== mrpl22 (Large ribosomal subunit protein uL22m), Danio rerio ==

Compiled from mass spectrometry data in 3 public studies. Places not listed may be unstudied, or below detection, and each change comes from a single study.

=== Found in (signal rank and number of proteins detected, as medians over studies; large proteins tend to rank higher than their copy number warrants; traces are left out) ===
PAC2 cells  no. 3500 of 6400 (1 study)
larval trunk  no. 3800 of 6800 (1 study)
liver  no. 3400 of 5200 (1 study)

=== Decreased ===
day 18 (early stationary phase) vs day 7 (mid-exponential phase) [zebrafish PAC2 embryonic cell line cultured cells]: 1.5x (n=3)